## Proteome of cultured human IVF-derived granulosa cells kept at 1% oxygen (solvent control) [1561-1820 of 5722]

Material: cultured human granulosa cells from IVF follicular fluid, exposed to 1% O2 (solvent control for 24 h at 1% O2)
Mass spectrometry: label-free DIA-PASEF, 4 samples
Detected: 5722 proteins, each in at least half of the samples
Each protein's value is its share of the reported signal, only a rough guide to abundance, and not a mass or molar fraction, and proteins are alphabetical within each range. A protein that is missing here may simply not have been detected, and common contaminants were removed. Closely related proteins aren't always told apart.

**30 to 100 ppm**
ABCD1 – ATP-binding cassette sub-family D member 1 [P33897]
ABCE1 – ATP-binding cassette sub-family E member 1 [P61221]
ABHD10 – Palmitoyl-protein thioesterase ABHD10, mitochondrial [Q9NUJ1]
ACAA1 – 3-ketoacyl-CoA thiolase, peroxisomal [P09110]
ACACA – Acetyl-CoA carboxylase 1 [Q13085]
ACBD3 – Golgi resident protein GCP60 [Q9H3P7]
ACSS2 – Acetyl-coenzyme A synthetase, cytoplasmic [Q9NR19]
ADSL – Adenylosuccinate lyase [P30566]
AGL – Glycogen debranching enzyme [P35573]
AGPS – Alkyldihydroxyacetonephosphate synthase, peroxisomal [O00116]
AIP – AH receptor-interacting protein [O00170]
AKR1A1 – Aldo-keto reductase family 1 member A1 [P14550]
ANXA3 – Annexin A3 [P12429]
AP1G1 – AP-1 complex subunit gamma-1 [O43747]
AP2A2 – AP-2 complex subunit alpha-2 [O94973]
AP3D1 – AP-3 complex subunit delta-1 [O14617]
AP3S1 – AP-3 complex subunit sigma-1 [Q92572]
APOD – Apolipoprotein D [P05090]
ARFGAP3 – ADP-ribosylation factor GTPase-activating protein 3 [Q9NP61]
ARHGEF12 – Rho guanine nucleotide exchange factor 12 [Q9NZN5]
ASL – Argininosuccinate lyase [P04424]
ATAD1 – Outer mitochondrial transmembrane helix translocase [Q8NBU5]
ATG3 – Ubiquitin-like-conjugating enzyme ATG3 [Q9NT62]
ATOX1 – Copper transport protein ATOX1 [O00244]
ATP13A1 – Endoplasmic reticulum transmembrane helix translocase [Q9HD20]
ATP6V1A – V-type proton ATPase catalytic subunit A [P38606]
ATP6V1G1 – V-type proton ATPase subunit G 1 [O75348]
AUP1 – Lipid droplet-regulating VLDL assembly factor AUP1 [Q9Y679]
BACC1 – BPTF-associated chromatin complex component 1 [Q8IXM2]
BDH2 – Dehydrogenase/reductase SDR family member 6 [Q9BUT1]
BNIP1 – Vesicle transport protein SEC20 [Q12981]
BROX – BRO1 domain-containing protein BROX [Q5VW32]
BZW2 – eIF5-mimic protein 1 [Q9Y6E2]
CAMK2D – Calcium/calmodulin-dependent protein kinase type II subunit delta [Q13557]
CCAR1 – Cell division cycle and apoptosis regulator protein 1 [Q8IX12]
CCDC134 – Coiled-coil domain-containing protein 134 [Q9H6E4]
CCDC47 – PAT complex subunit CCDC47 [Q96A33]
CD276 – CD276 antigen [Q5ZPR3]
CD2AP – CD2-associated protein [Q9Y5K6]
CD81 – CD81 antigen [P60033]
CD9 – CD9 antigen [P21926]
CFDP1 – Craniofacial development protein 1 [Q9UEE9]
CFL2 – Cofilin-2 [Q9Y281]
CHD4 – Chromodomain-helicase-DNA-binding protein 4 [Q14839]
CIAO1 – Probable cytosolic iron-sulfur protein assembly protein CIAO1 [O76071]
CLIC3 – Chloride intracellular channel protein 3 [O95833]
CLNS1A – Methylosome subunit pICln [P54105]
CLPB – Mitochondrial disaggregase [Q9H078]
CMPK1 – UMP-CMP kinase [P30085]
CNP – 2',3'-cyclic-nucleotide 3'-phosphodiesterase [P09543]
CNPY3 – Protein canopy homolog 3 [Q9BT09]
COL6A3 – Collagen alpha-3(VI) chain [P12111]
CPD – Carboxypeptidase D [O75976]
CPM – Carboxypeptidase M [P14384]
CPOX – Oxygen-dependent coproporphyrinogen-III oxidase, mitochondrial [P36551]
CRELD1 – Protein disulfide isomerase CRELD1 [Q96HD1]
CSNK2A1 – Casein kinase II subunit alpha [P68400]
CSRP1 – Cysteine and glycine-rich protein 1 [P21291]
CTBP1 – C-terminal-binding protein 1 [Q13363]
CUL1 – Cullin-1 [Q13616]
CZIB – CXXC motif containing zinc binding protein [Q9NWV4]
DBN1 – Drebrin [Q16643]
DHTKD1 – 2-oxoadipate dehydrogenase complex component E1 [Q96HY7]
DLGAP4 – Disks large-associated protein 4 [Q9Y2H0]
DNAJC8 – DnaJ homolog subfamily C member 8 [O75937]
DPYSL4 – Dihydropyrimidinase-related protein 4 [O14531]
DUOXA2 – Dual oxidase maturation factor 2 [Q1HG44]
EEA1 – Early endosome antigen 1 [Q15075]
EIF2B4 – Translation initiation factor eIF2B subunit delta [Q9UI10]
EIF3M – Eukaryotic translation initiation factor 3 subunit M [Q7L2H7]
EIPR1 – EARP and GARP complex-interacting protein 1 [Q53HC9]
EMC7 – Endoplasmic reticulum membrane protein complex subunit 7 [Q9NPA0]
EML2 – Echinoderm microtubule-associated protein-like 2 [O95834]
ENDOG – Endonuclease G, mitochondrial [Q14249]
ERGIC3 – Endoplasmic reticulum-Golgi intermediate compartment protein 3 [Q9Y282]
EVPL – Envoplakin [Q92817]
EXOSC6 – Exosome complex component MTR3 [Q5RKV6]
FAH – Fumarylacetoacetase [P16930]
FAHD1 – Oxaloacetate tautomerase FAHD1, mitochondrial [Q6P587]
FAM98B – Protein FAM98B [Q52LJ0]
FARSA – Phenylalanine--tRNA ligase alpha subunit [Q9Y285]
FBP1 – Fructose-1,6-bisphosphatase 1 [P09467]
FIP1L1 – Pre-mRNA 3'-end-processing factor FIP1 [Q6UN15]
FIS1 – Mitochondrial fission 1 protein [Q9Y3D6]
FLOT2 – Flotillin-2 [Q14254]
FNDC3B – Fibronectin type III domain-containing protein 3B [Q53EP0]
GALC – Galactocerebrosidase [P54803]
GCC2 – GRIP and coiled-coil domain-containing protein 2 [Q8IWJ2]
GMPPA – Mannose-1-phosphate guanylyltransferase regulatory subunit alpha [Q96IJ6]
GNPDA1 – Glucosamine-6-phosphate deaminase 1 [P46926]
GOLPH3 – Golgi phosphoprotein 3 [Q9H4A6]
GOPC – Golgi-associated PDZ and coiled-coil motif-containing protein [Q9HD26]
GPAA1 – GPI-anchor transamidase component GPAA1 [O43292]
GPD2 – Glycerol-3-phosphate dehydrogenase, mitochondrial [P43304]
GRHPR – Glyoxylate reductase/hydroxypyruvate reductase [Q9UBQ7]
GSK3B – Glycogen synthase kinase-3 beta [P49841]
H6PD – GDH/6PGL endoplasmic bifunctional protein [O95479]
HACD3 – Very-long-chain (3R)-3-hydroxyacyl-CoA dehydratase 3 [Q9P035]
HADH – Hydroxyacyl-coenzyme A dehydrogenase, mitochondrial [Q16836]
HMOX2 – Heme oxygenase 2 [P30519]
HSPA13 – Heat shock 70 kDa protein 13 [P48723]
IPO4 – Importin-4 [Q8TEX9]
IRGQ – Immunity-related GTPase family Q protein [Q8WZA9]
JCAD – Junctional cadherin 5-associated protein [Q9P266]
KBTBD2 – Kelch repeat and BTB domain-containing protein 2 [Q8IY47]
KGD4 – Alpha-ketoglutarate dehydrogenase component 4 [P82909]
KLC1 – Kinesin light chain 1 [Q07866]
LAMP2 – Lysosome-associated membrane glycoprotein 2 [P13473]
LGALS7 – Galectin-7 [P47929]
LIPA – Lysosomal acid lipase/cholesteryl ester hydrolase [P38571]
LRPAP1 – Alpha-2-macroglobulin receptor-associated protein [P30533]
LZTFL1 – Leucine zipper transcription factor-like protein 1 [Q9NQ48]
MACF1 – Microtubule-actin cross-linking factor 1, isoforms 1/2/3/4/5 [Q9UPN3]
MAN2B1 – Lysosomal alpha-mannosidase [O00754]
MAOA – Amine oxidase [flavin-containing] A [P21397]
MAPK3 – Mitogen-activated protein kinase 3 [P27361]
METTL1 – tRNA (guanine-N(7)-)-methyltransferase [Q9UBP6]
MFGE8 – Lactadherin [Q08431]
MFSD10 – Major facilitator superfamily domain-containing protein 10 [Q14728]
MT-ND4 – NADH-ubiquinone oxidoreductase chain 4 [P03905]
MTA2 – Metastasis-associated protein MTA2 [O94776]
MTFP1 – Mitochondrial fission process protein 1 [Q9UDX5]
MTTP – Microsomal triglyceride transfer protein large subunit [P55157]
MTX2 – Metaxin-2 [O75431]
MYCBP – c-Myc-binding protein [Q99417]
MYEF2 – Myelin expression factor 2 [Q9P2K5]
NAA15 – N-alpha-acetyltransferase 15, NatA auxiliary subunit [Q9BXJ9]
NAA50 – N-alpha-acetyltransferase 50 [Q9GZZ1]
NAE1 – NEDD8-activating enzyme E1 regulatory subunit [Q13564]
NANS – N-acetylneuraminate-9-phosphate synthase [Q9NR45]
NAPG – Gamma-soluble NSF attachment protein [Q99747]
NCBP2 – Nuclear cap-binding protein subunit 2 [P52298]
NCCRP1 – F-box only protein 50 [Q6ZVX7]
NCOA5 – Nuclear receptor coactivator 5 [Q9HCD5]
NDRG3 – Protein NDRG3 [Q9UGV2]
NDUFAF2 – NADH dehydrogenase [ubiquinone] 1 alpha subcomplex assembly factor 2 [Q8N183]
NDUFB8 – NADH dehydrogenase [ubiquinone] 1 beta subcomplex subunit 8, mitochondrial [O95169]
NDUFS2 – NADH dehydrogenase [ubiquinone] iron-sulfur protein 2, mitochondrial [O75306]
NIPSNAP1 – Protein NipSnap homolog 1 [Q9BPW8]
NIPSNAP2 – Protein NipSnap homolog 2 [O75323]
NQO1 – NAD(P)H dehydrogenase [quinone] 1 [P15559]
NUP205 – Nuclear pore complex protein Nup205 [Q92621]
NUP88 – Nuclear pore complex protein Nup88 [Q99567]
OGA – Protein O-GlcNAcase [O60502]
OSTF1 – Osteoclast-stimulating factor 1 [Q92882]
PAIP1 – Polyadenylate-binding protein-interacting protein 1 [Q9H074]
PALLD – Palladin [Q8WX93]
PAPSS1 – Bifunctional 3'-phosphoadenosine 5'-phosphosulfate synthase 1 [O43252]
PARVA – Alpha-parvin [Q9NVD7]
PCNA – Proliferating cell nuclear antigen [P12004]
PCYT1A – Choline-phosphate cytidylyltransferase A [P49585]
PDE12 – 2',5'-phosphodiesterase 12 [Q6L8Q7]
PELO – Protein pelota homolog [Q9BRX2]
PFKFB4 – 6-phosphofructo-2-kinase/fructose-2,6-bisphosphatase 4 [Q16877]
PHF5A – PHD finger-like domain-containing protein 5A [Q7RTV0]
PHLDB1 – Pleckstrin homology-like domain family B member 1 [Q86UU1]
PHPT1 – 14 kDa phosphohistidine phosphatase [Q9NRX4]
PIGS – GPI-anchor transamidase component PIGS [Q96S52]
PIGU – GPI-anchor transamidase component PIGU [Q9H490]
PKN2 – Serine/threonine-protein kinase N2 [Q16513]
POFUT1 – GDP-fucose protein O-fucosyltransferase 1 [Q9H488]
POFUT2 – GDP-fucose protein O-fucosyltransferase 2 [Q9Y2G5]
POGLUT1 – Protein O-glucosyltransferase 1 [Q8NBL1]
POLDIP3 – Polymerase delta-interacting protein 3 [Q9BY77]
PPL – Periplakin [O60437]
PPP2CB – Serine/threonine-protein phosphatase 2A catalytic subunit beta isoform [P62714]
PPP4R3A – Serine/threonine-protein phosphatase 4 regulatory subunit 3A [Q6IN85]
PRKACA – cAMP-dependent protein kinase catalytic subunit alpha [P17612]
PRKAG1 – 5'-AMP-activated protein kinase subunit gamma-1 [P54619]
PRPF3 – U4/U6 small nuclear ribonucleoprotein Prp3 [O43395]
PRPF31 – U4/U6 small nuclear ribonucleoprotein Prp31 [Q8WWY3]
PSMB7 – Proteasome subunit beta type-7 [Q99436]
PSMD12 – 26S proteasome non-ATPase regulatory subunit 12 [O00232]
PSME3 – Proteasome activator complex subunit 3 [P61289]
PTGS2 – Prostaglandin G/H synthase 2 [P35354]
PTPN11 – Tyrosine-protein phosphatase non-receptor type 11 [Q06124]
PURA – Transcriptional activator protein Pur-alpha [Q00577]
PUS7 – Pseudouridylate synthase 7 homolog [Q96PZ0]
RAB32 – Ras-related protein Rab-32 [Q13637]
RAB34 – Ras-related protein Rab-34 [Q9BZG1]
RABL6 – Rab-like protein 6 [Q3YEC7]
RAD50 – DNA repair protein RAD50 [Q92878]
RANBP2 – E3 SUMO-protein ligase RanBP2 [P49792]
RAP1GDS1 – Rap1 GTPase-GDP dissociation stimulator 1 [P52306]
RBM12 – RNA-binding protein 12 [Q9NTZ6]
RBM39 – RNA-binding protein 39 [Q14498]
RBM4 – RNA-binding protein 4 [Q9BWF3]
RBMS1 – RNA-binding motif, single-stranded-interacting protein 1 [P29558]
REEP6 – Receptor expression-enhancing protein 6 [Q96HR9]
RFT1 – Man(5)GlcNAc(2)-PP-dolichol translocation protein RFT1 [Q96AA3]
RIC8A – Chaperone Ric-8A [Q9NPQ8]
RNMT – mRNA cap guanine-N(7) methyltransferase [O43148]
RPRD1B – Regulation of nuclear pre-mRNA domain-containing protein 1B [Q9NQG5]
RRP12 – RRP12-like protein [Q5JTH9]
SAE1 – SUMO-activating enzyme subunit 1 [Q9UBE0]
SARAF – Store-operated calcium entry-associated regulatory factor [Q96BY9]
SART1 – U4/U6.U5 tri-snRNP-associated protein 1 [O43290]
SCEL – Sciellin [O95171]
SCYL1 – N-terminal kinase-like protein [Q96KG9]
SEC24A – Protein transport protein Sec24A [O95486]
SEC63 – Translocation protein SEC63 homolog [Q9UGP8]
SEL1L – Protein sel-1 homolog 1 [Q9UBV2]
SELENOS – Selenoprotein S [Q9BQE4]
SEMA7A – Semaphorin-7A [O75326]
SERPINA3 – Alpha-1-antichymotrypsin [P01011]
SF3A2 – Splicing factor 3A subunit 2 [Q15428]
SF3B4 – Splicing factor 3B subunit 4 [Q15427]
SLC1A5 – Neutral amino acid transporter B(0) [Q15758]
SLC2A3/SLC2A14 – Solute carrier family 2, facilitated glucose transporter member 3 [P11169]
SLIRP – SRA stem-loop-interacting RNA-binding protein, mitochondrial [Q9GZT3]
SMAP1 – Stromal membrane-associated protein 1 [Q8IYB5]
SMC1A – Structural maintenance of chromosomes protein 1A [Q14683]
SNAP23 – Synaptosomal-associated protein 23 [O00161]
SNAP29 – Synaptosomal-associated protein 29 [O95721]
SNTB2 – Beta-2-syntrophin [Q13425]
SPAG9 – C-Jun-amino-terminal kinase-interacting protein 4 [O60271]
SRP54 – Signal recognition particle subunit SRP54 [P61011]
SRSF11 – Serine/arginine-rich splicing factor 11 [Q05519]
STARD3NL – STARD3 N-terminal-like protein [O95772]
STIM1 – Stromal interaction molecule 1 [Q13586]
STX4 – Syntaxin-4 [Q12846]
STX5 – Syntaxin-5 [Q13190]
STXBP2 – Syntaxin-binding protein 2 [Q15833]
SUCLA2 – Succinate--CoA ligase [ADP-forming] subunit beta, mitochondrial [Q9P2R7]
SUCLG2 – Succinate--CoA ligase [GDP-forming] subunit beta, mitochondrial [Q96I99]
SYNGR1 – Synaptogyrin-1 [O43759]
SYNGR2 – Synaptogyrin-2 [O43760]
TBC1D9B – TBC1 domain family member 9B [Q66K14]
TBL1XR1 – F-box-like/WD repeat-containing protein TBL1XR1 [Q9BZK7]
TBL3 – Transducin beta-like protein 3 [Q12788]
TCEA1 – Transcription elongation factor A protein 1 [P23193]
TGOLN2 – Trans-Golgi network integral membrane protein 2 [O43493]
TIMM44 – Mitochondrial import inner membrane translocase subunit TIM44 [O43615]
TIMM50 – Mitochondrial import inner membrane translocase subunit TIM50 [Q3ZCQ8]
TM9SF1 – Transmembrane 9 superfamily member 1 [O15321]
TMEM126A – Transmembrane protein 126A [Q9H061]
TNC – Tenascin [P24821]
TNS3 – Tensin-3 [Q68CZ2]
TOM1 – Target of Myb1 membrane trafficking protein [O60784]
TOP2B – DNA topoisomerase 2-beta [Q02880]
TP53I3 – Quinone oxidoreductase PIG3 [Q53FA7]
TPP2 – Tripeptidyl-peptidase 2 [P29144]
TPT1 – Translationally-controlled tumor protein [P13693]
TRAPPC3 – Trafficking protein particle complex subunit 3 [O43617]
TUBB2B – Tubulin beta-2B chain [Q9BVA1]
TXNRD2 – Thioredoxin reductase 2, mitochondrial [Q9NNW7]
UBA5 – Ubiquitin-like modifier-activating enzyme 5 [Q9GZZ9]
UBR4 – E3 ubiquitin-protein ligase UBR4 [Q5T4S7]
UBXN1 – UBX domain-containing protein 1 [Q04323]
UPF1 – Regulator of nonsense transcripts 1 [Q92900]
USP15 – Ubiquitin carboxyl-terminal hydrolase 15 [Q9Y4E8]
USP9X – Ubiquitin carboxyl-terminal hydrolase 9X [Q93008]
VASP – Vasodilator-stimulated phosphoprotein [P50552]
VKORC1L1 – Vitamin K epoxide reductase complex subunit 1-like protein 1 [Q8N0U8]
VPS45 – Vacuolar protein sorting-associated protein 45 [Q9NRW7]
WDR41 – WD repeat-containing protein 41 [Q9HAD4]
WDR77 – Methylosome protein WDR77 [Q9BQA1]
ZMPSTE24 – CAAX prenyl protease 1 homolog [O75844]
ZNF638 – Zinc finger protein 638 [Q14966]
ZRANB2 – Zinc finger Ran-binding domain-containing protein 2 [O95218]